## Myeloid cell nuclear differentiation antigen (MNDA) in Equus caballus

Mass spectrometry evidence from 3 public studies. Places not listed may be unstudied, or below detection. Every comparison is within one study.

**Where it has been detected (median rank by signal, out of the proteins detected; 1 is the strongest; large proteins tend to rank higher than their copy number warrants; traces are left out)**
common digital extensor tendon — rank 1200 of 3800 (1 study)
superficial digital flexor tendon — rank 1500 of 4600 (1 study)
deep digital flexor tendon — rank 1400 of 3900 (1 study)
right atrium — rank 2300 of 4800 (1 study)
articular cartilage — rank 2100 of 3000 (1 study)
right ventricle — rank 2800 of 4600 (1 study)